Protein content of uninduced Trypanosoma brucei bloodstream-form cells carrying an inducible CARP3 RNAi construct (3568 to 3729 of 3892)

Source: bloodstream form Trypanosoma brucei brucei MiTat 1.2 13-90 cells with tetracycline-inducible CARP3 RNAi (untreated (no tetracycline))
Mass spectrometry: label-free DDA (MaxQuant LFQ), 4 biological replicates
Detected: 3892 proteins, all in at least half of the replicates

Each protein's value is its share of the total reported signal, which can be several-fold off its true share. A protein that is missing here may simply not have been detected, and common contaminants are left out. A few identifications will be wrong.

| rank | gene | protein | amount (ppm) | detected in |
| --- | --- | --- | --- | --- |
| 3568 | Tb927.8.4930 | hypothetical protein, conserved | 4.4 | 3/4 |
| 3569 | Tb927.11.9810 | NUDIX hydrolase 3, putative | 4.4 | 3/4 |
| 3570 | Tb927.11.450 | hypothetical protein, conserved | 4.4 | 3/4 |
| 3571 | Tb927.11.3100 | Present in the outer mitochondrial membrane proteome 13 | 4.4 | 2/4 |
| 3572 | Tb927.8.5370 | hypothetical protein, conserved | 4.4 | 3/4 |
| 3573 | Tb927.7.740 | chaperone protein DnaJ, putative | 4.4 | 3/4 |
| 3574 | Tb927.11.13590 | hypothetical protein, conserved | 4.3 | 4/4 |
| 3575 | Tb927.4.840 | Histidine kinase-, DNA gyrase B-, and HSP90-like ATPase, putative | 4.3 | 4/4 |
| 3576 | Tb927.10.13020 | Vacuolar protein sorting-associated protein 16 homolog, putative | 4.3 | 4/4 |
| 3577 | Tb927.4.480 | Cullin binding, putative | 4.3 | 3/4 |
| 3578 | Tb927.7.3270 | hypothetical protein, conserved | 4.3 | 3/4 |
| 3579 | Tb927.3.3290 | protein kinase, putative | 4.3 | 3/4 |
| 3580 | Tb927.3.4890 | ubiquinone biosynthesis protein COQ7 homolog, putative | 4.2 | 3/4 |
| 3581 | Tb927.11.2880 | kinesin, putative | 4.2 | 3/4 |
| 3582 | Tb927.7.2380 | hypothetical protein, conserved | 4.2 | 4/4 |
| 3583 | Tb927.11.3550 | XPA-interacting protein, putative | 4.2 | 3/4 |
| 3584 | Tb927.8.2150 | hypothetical protein, conserved | 4.2 | 3/4 |
| 3585 | Tb927.10.940 | hypothetical protein, conserved | 4.2 | 3/4 |
| 3586 | Tb927.8.2230 | Checkpoint protein HUS1, putative | 4.2 | 2/4 |
| 3587 | Tb927.3.5130 | exonuclease, putative | 4.2 | 3/4 |
| 3588 | Tb927.11.2990 |  | 4.2 | 4/4 |
| 3589 | Tb927.11.950 | RNA-binding protein, putative | 4.2 | 3/4 |
| 3590 | Tb927.8.3990 | hypothetical protein, conserved | 4.2 | 4/4 |
| 3591 | Tb927.8.8260 | amino acid transporter, putative | 4.2 | 3/4 |
| 3592 | Tb927.1.5060 | variant surface glycoprotein (VSG)-related, putative | 4.2 | 3/4 |
| 3593 | Tb927.10.6980 | caltractin, putative | 4.1 | 3/4 |
| 3594 | Tb927.7.3570 | hypothetical protein, conserved | 4.1 | 3/4 |
| 3595 | Tb927.11.9190 | Serine/threonine-protein kinase VPS15 | 4.1 | 3/4 |
| 3596 | Tb927.5.3020 | hypothetical protein, conserved | 4.1 | 3/4 |
| 3597 | Tb927.7.4320 | mRNA capping enzyme, beta chain, putative | 4.1 | 3/4 |
| 3598 | Tb927.10.2660 | hypothetical protein, conserved | 4.1 | 3/4 |
| 3599 | Tb927.5.2610 | hypothetical protein, conserved | 4.1 | 4/4 |
| 3600 | Tb927.9.1660 | hypothetical protein, conserved | 4.1 | 3/4 |
| 3601 | Tb927.3.620 | ATP-dependent DEAD/H RNA helicase, putative | 4.1 | 3/4 |
| 3602 | Tb927.11.11930 | SelR domain containing protein, putative | 4.1 | 3/4 |
| 3603 | Tb927.10.1690 | cytosolic Fe-S cluster assembly factor NBP35, putative | 4.1 | 3/4 |
| 3604 | Tb927.10.9900 | ABC1 protein, putative | 4.1 | 3/4 |
| 3605 | Tb927.9.13770 | proteasome complex subunit Rpn13 ubiquitin receptor, putative | 4.1 | 3/4 |
| 3606 | Tb927.11.16330 | hypothetical protein, conserved | 4.1 | 3/4 |
| 3607 | Tb927.11.3920 | hypothetical protein, conserved | 4 | 4/4 |
| 3608 | Tb927.10.6900 | base J-associated glucosyltransferase | 4 | 3/4 |
| 3609 | Tb927.7.3610 | hypothetical protein, conserved | 4 | 3/4 |
| 3610 | Tb927.5.2120 | hypothetical protein, conserved | 4 | 4/4 |
| 3611 | Tb927.3.2320 | COP9 signalosome complex subunit 2, putative | 4 | 3/4 |
| 3612 | Tb927.3.950 | 2OG-Fe(II) oxygenase superfamily, putative | 4 | 3/4 |
| 3613 | Tb927.8.4320 | hypothetical protein, conserved | 3.9 | 3/4 |
| 3614 | Tb927.6.2650 | nucleolar mif4g domain-containing protein 1 | 3.9 | 3/4 |
| 3615 | Tb927.5.3620 | kinetoplastid-specific dual specificity phosphatase, putative | 3.9 | 3/4 |
| 3616 | Tb927.6.4680 | hypothetical protein, conserved | 3.9 | 3/4 |
| 3617 | Tb927.10.4080 | hypothetical protein, conserved | 3.9 | 3/4 |
| 3618 | Tb927.11.6100 | hypothetical protein, conserved | 3.9 | 3/4 |
| 3619 | Tb927.7.4890 | Present in the outer mitochondrial membrane proteome 34 | 3.9 | 4/4 |
| 3620 | Tb927.11.15790 | hypothetical protein, conserved | 3.9 | 3/4 |
| 3621 | Tb927.7.1190 | regulator of chromosome condensation, putative | 3.9 | 3/4 |
| 3622 | Tb927.11.750 | DNA repair protein, putative | 3.9 | 3/4 |
| 3623 | Tb927.11.1400 | hypothetical protein, conserved | 3.9 | 3/4 |
| 3624 | Tb927.10.11640 | Protein prenyltransferase alpha subunit repeat, putative | 3.9 | 3/4 |
| 3625 | Tb927.10.5820 | predicted RanGDP binding protein | 3.8 | 3/4 |
| 3626 | Tb927.7.910 | hypothetical protein, conserved | 3.8 | 3/4 |
| 3627 | Tb927.1.650 | conserved protein, unknown function | 3.8 | 3/4 |
| 3628 | Tb927.3.4490 | protein farnesyltransferase alpha subunit, putative | 3.8 | 3/4 |
| 3629 | Tb927.7.5680 | deoxyribose-phosphate aldolase, putative | 3.8 | 3/4 |
| 3630 | Tb927.4.3970 | hypothetical protein, conserved | 3.8 | 3/4 |
| 3631 | Tb927.9.11910 | peroxidase, putative | 3.8 | 3/4 |
| 3632 | Tb927.3.3720 | Golgi vesicular membrane trafficking protein, putative | 3.8 | 3/4 |
| 3633 | Tb927.11.910 | hypothetical protein, conserved | 3.7 | 3/4 |
| 3634 | REL2 | RNA-editing ligase 2, mitochondrial | 3.7 | 3/4 |
| 3635 | Tb927.3.2700 | hypothetical protein, conserved | 3.7 | 3/4 |
| 3636 | Tb927.11.7040 | pterin-4-alpha-carbinolamine dehydratase, putative | 3.7 | 3/4 |
| 3637 | Tb927.10.13870 | tubulin tyrosine ligase protein, putative | 3.7 | 3/4 |
| 3638 | Tb927.7.1770 | Mini-chromosome maintenance complex-binding protein | 3.7 | 3/4 |
| 3639 | Tb927.9.5680 | inositol/phosphatidylinositol phosphatase, putative | 3.7 | 3/4 |
| 3640 | Tb927.4.210 | retrotransposon hot spot protein 2 (RHS2), interrupted, degenerate | 3.7 | 3/4 |
| 3641 | Tb927.11.13150 | UEV domain/Zinc finger, C3HC4 type (RING finger), putative | 3.7 | 3/4 |
| 3642 | Tb927.8.6960 | NADH-ubiquinone oxidoreductase complex I subunit, putative | 3.7 | 3/4 |
| 3643 | Tb927.7.4880 | hypothetical protein, conserved | 3.7 | 3/4 |
| 3644 | Tb927.11.3140 | dual specificity tyrosine-phosphorylation-regulated kinase 2, putative | 3.7 | 3/4 |
| 3645 | Tb927.7.6790 | hypothetical protein, conserved | 3.7 | 3/4 |
| 3646 | Tb927.10.900 | hypothetical protein, conserved | 3.6 | 3/4 |
| 3647 | Tb927.11.10840 | hypothetical protein, conserved | 3.6 | 3/4 |
| 3648 | Tb927.2.2370 | Vps51/Vps67, putative | 3.6 | 3/4 |
| 3649 | Tb927.5.130 | variant surface glycoprotein (VSG)-related, putative | 3.6 | 3/4 |
| 3650 | Tb927.7.7260 | kinesin, putative | 3.6 | 3/4 |
| 3651 | Tb927.6.2450 | Protein kinase B, putative | 3.6 | 3/4 |
| 3652 | Tb927.3.3630 | Elongation factor Ts, mitochondrial, putative | 3.6 | 4/4 |
| 3653 | Tb927.8.5100 | hypothetical protein, conserved | 3.6 | 3/4 |
| 3654 | Tb927.8.6280 | cyclophilin-type peptidyl-prolyl cis-trans isomerase, putative | 3.6 | 3/4 |
| 3655 | Tb927.10.11850 | WD domain, G-beta repeat, putative | 3.6 | 3/4 |
| 3656 | Tb927.7.6600 | hypothetical protein, conserved | 3.6 | 3/4 |
| 3657 | Tb927.11.1220 | hypothetical protein, conserved | 3.6 | 3/4 |
| 3658 | Tb927.9.15650 | hypothetical protein | 3.6 | 3/4 |
| 3659 | Tb927.2.2240 | exportin-T, putative | 3.6 | 3/4 |
| 3660 | Tb927.10.10870 | CMGC family protein kinase, putative | 3.6 | 3/4 |
| 3661 | Tb927.10.11690 | YEATS family, putative | 3.6 | 3/4 |
| 3662 | Tb927.1.1030 | Nucleolar protein 49 | 3.6 | 4/4 |
| 3663 | Tb927.5.2240 | hypothetical protein, conserved | 3.5 | 4/4 |
| 3664 | Tb927.10.7310 | terminal uridylyltransferase 3, putative | 3.5 | 4/4 |
| 3665 | Tb927.5.3460 | Flagellum attachment zone protein 16 | 3.5 | 3/4 |
| 3666 | Tb927.4.4790 | hypothetical protein, conserved | 3.5 | 3/4 |
| 3667 | Tb927.7.5330 | hypothetical protein, conserved | 3.5 | 3/4 |
| 3668 | Tb927.8.2060 | Concanavalin A-like lectin/glucanases superfamily/Beige/BEACH domain containing protein, putative | 3.5 | 3/4 |
| 3669 | Tb927.10.13130 | UTP-glucose-1-phosphate uridylyltransferase | 3.5 | 3/4 |
| 3670 | Tb927.11.11170 | hypothetical protein, conserved | 3.5 | 4/4 |
| 3671 | Tb927.9.2910 | histone acetyltransferase subunit NuA4, putative | 3.5 | 3/4 |
| 3672 | Tb927.9.15330 | U3 small nucleolar RNA-associated protein 6, putative | 3.5 | 3/4 |
| 3673 | Tb927.3.3910 | DNA-directed RNA polymerase III subunit RPC6 | 3.5 | 3/4 |
| 3674 | Tb927.6.3080 | hypothetical protein | 3.5 | 3/4 |
| 3675 | Tb927.8.1580 | hypothetical protein, conserved | 3.5 | 3/4 |
| 3676 | Tb927.8.2020 | agmatinase, putative | 3.5 | 3/4 |
| 3677 | Tb927.11.2760 | hypothetical protein, conserved | 3.4 | 4/4 |
| 3678 | Tb927.11.11880 | conserved protein | 3.4 | 3/4 |
| 3679 | Tb927.9.5350 | actin related protein 3, putative | 3.4 | 3/4 |
| 3680 | Tb927.8.7060 | hypothetical protein, conserved | 3.4 | 4/4 |
| 3681 | Tb927.10.6180 | FLA1-like protein | 3.4 | 3/4 |
| 3682 | Tb927.9.2310 | hypothetical protein, conserved | 3.4 | 3/4 |
| 3683 | Tb927.7.2520 | Uncharacterised protein family UPF0066, putative | 3.4 | 3/4 |
| 3684 | Tb927.4.4590 | AGC family serine/threonine kinase, putative | 3.4 | 3/4 |
| 3685 | Tb927.10.460 | NIMA-related protein kinase | 3.4 | 4/4 |
| 3686 | Tb927.9.6760 | hypothetical protein, conserved | 3.3 | 3/4 |
| 3687 | Tb927.7.4690 | hypothetical protein | 3.3 | 3/4 |
| 3688 | Tb927.8.6220 | Phosphorylated CTD interacting factor 1 WW domain containing protein, putative | 3.3 | 3/4 |
| 3689 | Tb927.1.4250 | Uncharacterized protein | 3.3 | 3/4 |
| 3690 | Tb927.10.2580 | Nucleolar protein 12 (25kDa), putative | 3.3 | 3/4 |
| 3691 | Tb927.11.14580 | Bifunctional Monophosphate RNA Kinase/RNA guanylyltransferase | 3.3 | 3/4 |
| 3692 | Tb927.4.4760 | Cullin 6, putative | 3.3 | 3/4 |
| 3693 | Tb927.3.5240 | kinetoplast ribosomal PPR-repeat containing protein 8 | 3.3 | 3/4 |
| 3694 | Tb927.7.4860 | kinetoplastid kinetochore protein 13 | 3.3 | 4/4 |
| 3695 | Tb927.8.3590 | hypothetical protein, conserved | 3.3 | 4/4 |
| 3696 | Tb927.7.870 | hypothetical protein, conserved | 3.2 | 3/4 |
| 3697 | Tb927.11.10450 | UDP-N-acetylglucosamine-dolichyl-phosphate N-acetylglucosaminephosphotransferase, putative | 3.2 | 3/4 |
| 3698 | Tb927.11.9950 | hypothetical protein, conserved | 3.2 | 4/4 |
| 3699 | Tb927.11.2150 | hypothetical protein, conserved | 3.2 | 3/4 |
| 3700 | Tb927.5.4520 | Kinetochore interacting protein 1 | 3.2 | 3/4 |
| 3701 | Tb927.9.4050 | Ring finger domain/Zn-finger in ubiquitin-hydrolases and other protein, putative | 3.2 | 4/4 |
| 3702 | Tb927.10.15300 | Calcium/calmodulin-dependent protein kinase kinase, putative | 3.2 | 3/4 |
| 3703 | Tb927.2.5230 | CAMK family pseudokinase, putative | 3.2 | 3/4 |
| 3704 | Tb927.11.9150 | Mitochondrial processome subunit 1 | 3.2 | 3/4 |
| 3705 | Tb927.11.6190 | hypothetical protein, conserved | 3.2 | 3/4 |
| 3706 | Tb927.7.5690 | SUMO-interacting motif-containing protein | 3.2 | 3/4 |
| 3707 | Tb927.11.2330 | molybdopterin synthase sulphurylase protein, putative | 3.1 | 3/4 |
| 3708 | Tb927.10.12930 | hypothetical protein, conserved | 3.1 | 3/4 |
| 3709 | Tb927.10.13090 | PhoD-like phosphatase, putative | 3.1 | 3/4 |
| 3710 | Tb927.11.6670 | hypothetical protein, conserved | 3.1 | 3/4 |
| 3711 | Tb927.8.3610 | AKAP7 25 RNA ligase-like domain containing protein, putative | 3.1 | 2/4 |
| 3712 | Tb927.3.2060 | STE20-like serine/threonine-protein kinase, putative | 3.1 | 3/4 |
| 3713 | Tb927.11.8450 | Amastin surface glycoprotein, putative | 3.1 | 3/4 |
| 3714 | Tb927.11.3580 | Thiamin pyrophosphokinase, vitamin B1 binding domain containing protein, putative | 3.1 | 3/4 |
| 3715 | Tb11.v5.0806 | hypothetical protein, conserved | 3.1 | 3/4 |
| 3716 | Tb927.10.1870 | LSU ribosomal protein, mitochondrial, putative | 3.1 | 3/4 |
| 3717 | Tb927.10.5560 | GPI alpha-mannosyltransferase III | 3.1 | 3/4 |
| 3718 | Tb927.11.14800 | hypothetical protein, conserved | 3.1 | 3/4 |
| 3719 | Tb927.7.4040 | hypothetical protein, conserved | 3.1 | 3/4 |
| 3720 | Tb927.3.3510 | hypothetical protein, conserved | 3 | 3/4 |
| 3721 | Tb927.10.12920 | Flagellum attachment zone protein 18 | 3 | 3/4 |
| 3722 | Tb927.7.3350 | palmitoyl acyltransferase 11, putative | 3 | 3/4 |
| 3723 | Tb927.5.1920 | hypothetical protein, conserved | 3 | 4/4 |
| 3724 | Tb927.4.4120 | Cleavage stimulating factor 64, putative | 3 | 3/4 |
| 3725 | Tb927.10.10120 | hypothetical protein, conserved | 3 | 3/4 |
| 3726 | Tb927.8.6130 | hypothetical protein, conserved | 3 | 3/4 |
| 3727 | Tb927.7.3530 | Vacuolar protein 14 C-terminal Fig4p binding, putative | 3 | 3/4 |
| 3728 | Tb927.5.3660 | hypothetical protein, conserved | 3 | 3/4 |
| 3729 | Tb927.11.2590 | Flagellum attachment zone protein 12 | 3 | 3/4 |